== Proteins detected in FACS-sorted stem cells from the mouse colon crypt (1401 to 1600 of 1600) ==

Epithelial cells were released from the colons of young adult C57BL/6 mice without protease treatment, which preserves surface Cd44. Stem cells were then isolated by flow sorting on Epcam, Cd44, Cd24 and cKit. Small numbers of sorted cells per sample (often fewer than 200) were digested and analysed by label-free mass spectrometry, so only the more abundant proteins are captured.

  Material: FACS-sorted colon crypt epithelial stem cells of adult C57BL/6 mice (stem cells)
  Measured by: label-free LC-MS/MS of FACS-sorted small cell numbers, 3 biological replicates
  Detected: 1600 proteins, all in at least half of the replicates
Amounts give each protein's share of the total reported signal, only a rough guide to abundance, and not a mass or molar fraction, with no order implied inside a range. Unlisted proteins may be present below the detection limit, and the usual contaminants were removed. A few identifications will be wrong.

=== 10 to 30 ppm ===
symbol	protein name
Aacs	Acetoacetyl-CoA synthetase
Abcf2	ATP-binding cassette sub-family F member 2
Acad10	Acyl-CoA dehydrogenase family member 10
Acbd3	Golgi resident protein GCP60
Acot13	Acyl-coenzyme A thioesterase 13
Acot8	Acyl-coenzyme A thioesterase 8
Acsf3	Malonate--CoA ligase ACSF3, mitochondrial
Actr1b	Beta-centractin
Acyp1	Acylphosphatase-1
Adss2	Adenylosuccinate synthetase isozyme 2
Alb	Albumin
Anxa3	Annexin A3
Anxa6	Annexin A6
Arfgap2	ADP-ribosylation factor GTPase-activating protein 2
Arl8b	ADP-ribosylation factor-like protein 8B
Asl	Argininosuccinate lyase
ASNA_MOUSE	
Asph	Aspartyl/asparaginyl beta-hydroxylase
Atp13a1	Endoplasmic reticulum transmembrane helix translocase
Bckdha	2-oxoisovalerate dehydrogenase subunit alpha, mitochondrial
Bola1	BolA-like protein 1
Ca4	Carbonic anhydrase 4
Camk1d	Calcium/calmodulin-dependent protein kinase type 1D
Cbr4	3-oxoacyl-[acyl-carrier-protein] reductase
Cherp	Calcium homeostasis endoplasmic reticulum protein
Chmp5	Charged multivesicular body protein 5
Cops8	COP9 signalosome complex subunit 8
Cpd	Carboxypeptidase D
Cpsf1	Cleavage and polyadenylation specificity factor subunit 1
Crnkl1	Crooked neck-like protein 1
Csnk1a1	Casein kinase I isoform alpha
Dad1	Dolichyl-diphosphooligosaccharide--protein glycosyltransferase subunit DAD1
Dcakd	Dephospho-CoA kinase domain-containing protein
Dcxr	L-xylulose reductase
Dglucy	D-glutamate cyclase, mitochondrial
Dnttip2	Deoxynucleotidyltransferase terminal-interacting protein 2
Dync1li2	Cytoplasmic dynein 1 light intermediate chain 2
Efl1	Elongation factor-like GTPase 1
Eif3m	Eukaryotic translation initiation factor 3 subunit M
Elob	Elongin-B
Eml2	Echinoderm microtubule-associated protein-like 2
Eps8l2	Epidermal growth factor receptor kinase substrate 8-like protein 2
Exosc4	Exosome complex component RRP41
Farp1	FERM, ARHGEF and pleckstrin domain-containing protein 1
Fbp1	Fructose-1,6-bisphosphatase 1
Galk1	Galactokinase
Galnt12	Polypeptide N-acetylgalactosaminyltransferase 12
Galnt4	Polypeptide N-acetylgalactosaminyltransferase 4
Gcn1	Stalled ribosome sensor GCN1
Glipr2	Golgi-associated plant pathogenesis-related protein 1
Gmppa	Mannose-1-phosphate guanylyltransferase regulatory subunit alpha
Golga5	Golgin subfamily A member 5
Gtf2f1	General transcription factor IIF subunit 1
Guk1	Guanylate kinase
Heph	Hephaestin
Hspa14	Heat shock 70 kDa protein 14
Iba57	Iron-sulfur cluster assembly factor IBA57, mitochondrial
Idi1	Isopentenyl-diphosphate Delta-isomerase 1
Imp4	U3 small nucleolar ribonucleoprotein protein IMP4
Isca2	Iron-sulfur cluster assembly 2 homolog, mitochondrial
Kif1a/Kif1c/Kif1b	Kinesin-like protein KIF1A
Lamtor1	Ragulator complex protein LAMTOR1
Lsm6	U6 snRNA-associated Sm-like protein LSm6
Lyar	Cell growth-regulating nucleolar protein
Mal2	Protein MAL2
Man2b1	Lysosomal alpha-mannosidase
Mapk13	Mitogen-activated protein kinase 13
Memo1	Protein MEMO1
Mettl26	Methyltransferase-like 26
MKL2_MOUSE	MKL/myocardin-like protein 2
Mrpl15	Large ribosomal subunit protein uL15m
Mrpl17	Large ribosomal subunit protein bL17m
Mrpl24	Large ribosomal subunit protein uL24m
Mrpl49	Large ribosomal subunit protein mL49
Mrpl53	Large ribosomal subunit protein mL53
Mrps34	Small ribosomal subunit protein mS34
Mrps9	Small ribosomal subunit protein uS9m
Mrrf	Ribosome-recycling factor, mitochondrial
Msh2	DNA mismatch repair protein Msh2
Msi2	RNA-binding protein Musashi homolog 2
Myg1	MYG1 exonuclease
Myo5b	Unconventional myosin-Vb
Myo7b	Unconventional myosin-VIIb
Naa10/Naa11	N-alpha-acetyltransferase 10
Naa15	N-alpha-acetyltransferase 15, NatA auxiliary subunit
Nampt	Nicotinamide phosphoribosyltransferase
Nat10	RNA cytidine acetyltransferase
Ncaph	Condensin complex subunit 2
Ncoa5	Nuclear receptor coactivator 5
Nelfe	Negative elongation factor E
Nhlrc3	NHL repeat-containing protein 3
Nln	Neurolysin, mitochondrial
Npepl1	Probable aminopeptidase NPEPL1
Nt5c3a	Cytosolic 5'-nucleotidase 3A
Nup133	Nuclear pore complex protein Nup133
Nup210	Nuclear pore membrane glycoprotein 210
Nup214	Nuclear pore complex protein Nup214
Nup43	Nucleoporin Nup43
Ogt	UDP-N-acetylglucosamine--peptide N-acetylglucosaminyltransferase 110 kDa subunit
Osbp	Oxysterol-binding protein 1
Oxsm	3-oxoacyl-[acyl-carrier-protein] synthase, mitochondrial
Parva	Alpha-parvin
Pcmt1	Protein-L-isoaspartate(D-aspartate) O-methyltransferase
Pdcd11	Protein RRP5 homolog
Pdk3	[Pyruvate dehydrogenase (acetyl-transferring)] kinase isozyme 3, mitochondrial
Pds5b	Sister chromatid cohesion protein PDS5 homolog B
Pdzd11	PDZ domain-containing protein 11
Pepd	Xaa-Pro dipeptidase
Pes1	Pescadillo homolog
Pfkp	ATP-dependent 6-phosphofructokinase, platelet type
Pgam5	Serine/threonine-protein phosphatase PGAM5, mitochondrial
Pkp1	Plakophilin-1
Pkp3	Plakophilin-3
Plaa	Phospholipase A-2-activating protein
Plekha7	Pleckstrin homology domain-containing family A member 7
Pnkp	Bifunctional polynucleotide phosphatase/kinase
Pon3	Serum paraoxonase/lactonase 3
Ppp2cb/Ppp2ca	Serine/threonine-protein phosphatase 2A catalytic subunit beta isoform
Ppp2r2a	Serine/threonine-protein phosphatase 2A 55 kDa regulatory subunit B alpha isoform
Ppt1	Palmitoyl-protein thioesterase 1
PREB_MOUSE	Prolactin regulatory element-binding protein
Prkaca	cAMP-dependent protein kinase catalytic subunit alpha
Prmt1	Protein arginine N-methyltransferase 1
PRP4B_MOUSE	Serine/threonine-protein kinase PRP4 homolog
Prpf4	U4/U6 small nuclear ribonucleoprotein Prp4
Psmd13	26S proteasome non-ATPase regulatory subunit 13
Rab25	Ras-related protein Rab-25
Rab5a	Ras-related protein Rab-5A
Rabac1	Prenylated Rab acceptor protein 1
Rala	Ras-related protein Ral-A
Raver1	Ribonucleoprotein PTB-binding 1
Rbm10	RNA-binding protein 10
Rnaseh2a	Ribonuclease H2 subunit A
Rnf20	E3 ubiquitin-protein ligase BRE1A
Rrm1	Ribonucleoside-diphosphate reductase large subunit
Sacm1l	Phosphatidylinositol-3-phosphatase SAC1
Sbds	Ribosome maturation protein SBDS
Scarb2	Lysosome membrane protein 2
Sdf2l1	Stromal cell-derived factor 2-like protein 1
Selenof	Selenoprotein F
Sephs1	Selenide, water dikinase 1
Septin5	Septin-5
Sf3b6	Splicing factor 3B subunit 6
Sh3bgrl2	SH3 domain-binding glutamic acid-rich-like protein 2
SK2L2_MOUSE	Superkiller viralicidic activity 2-like 2
Slc25a11	Mitochondrial 2-oxoglutarate/malate carrier protein
Slc4a7	Sodium bicarbonate cotransporter 3
Slc9a1	Sodium/hydrogen exchanger 1
Smap1	Stromal membrane-associated protein 1
Smarcb1	SWI/SNF-related matrix-associated actin-dependent regulator of chromatin subfamily B member 1
Smarcc2	SWI/SNF complex subunit SMARCC2
Smarce1	SWI/SNF-related matrix-associated actin-dependent regulator of chromatin subfamily E member 1
Smc4	Structural maintenance of chromosomes protein 4
Snx6	Sorting nexin-6
Son	Protein SON
Sptlc1	Serine palmitoyltransferase 1
Srm	Spermidine synthase
Stx7	Syntaxin-7
Sult1b1	Sulfotransferase 1B1
Sult1c2	Sulfotransferase 1C2
Szrd1	SUZ RNA-binding domain-containing
Tax1bp3	Tax1-binding protein 3
Tbcb	Tubulin-folding cofactor B
Tcerg1	Transcription elongation regulator 1
Thoc1	THO complex subunit 1
Tmem43	Transmembrane protein 43
Tor1aip2	Torsin-1A-interacting protein 2
Tra2a	Transformer-2 protein homolog alpha
Trappc3	Trafficking protein particle complex subunit 3
Trp53i11	Tumor protein p53-inducible protein 11
Tsr1	Pre-rRNA-processing protein TSR1 homolog
Ubr4	E3 ubiquitin-protein ligase UBR4
Uchl5	Ubiquitin carboxyl-terminal hydrolase isozyme L5
Ufc1	Ubiquitin-fold modifier-conjugating enzyme 1
Usp10	Ubiquitin carboxyl-terminal hydrolase 10
Vps29	Vacuolar protein sorting-associated protein 29
Vwa5a	von Willebrand factor A domain-containing protein 5A
Znf22	Zinc finger protein 22
Znf326	DBIRD complex subunit ZNF326

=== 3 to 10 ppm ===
gene name	description
Acsl5	Long-chain-fatty-acid--CoA ligase 5
Atp6v0d1	V-type proton ATPase subunit d 1
Cdk5rap3	CDK5 regulatory subunit-associated protein 3
Chid1	Chitinase domain-containing protein 1
Dock1	Dedicator of cytokinesis protein 1
Gstz1	Maleylacetoacetate isomerase
L2hgdh	L-2-hydroxyglutarate dehydrogenase, mitochondrial
Luzp1	Leucine zipper protein 1
Mta3/Mta1	Metastasis-associated protein MTA3
Nvl	Nuclear valosin-containing protein-like
Pdk1	[Pyruvate dehydrogenase (acetyl-transferring)] kinase isozyme 1, mitochondrial
Pla2g4a	Cytosolic phospholipase A2
Ppp4r3a/Ppp4r3b	Serine/threonine-protein phosphatase 4 regulatory subunit 3A
Prkag1	5'-AMP-activated protein kinase subunit gamma-1
Prorsd1	Prolyl-tRNA synthetase associated domain-containing protein 1
Rmdn3	Regulator of microtubule dynamics protein 3
Sec23ip	SEC23-interacting protein
Slc12a7	Solute carrier family 12 member 7
Snap29	Synaptosomal-associated protein 29
Ubp1/Tfcp2	Upstream-binding protein 1
Wdhd1	WD repeat and HMG-box DNA-binding protein 1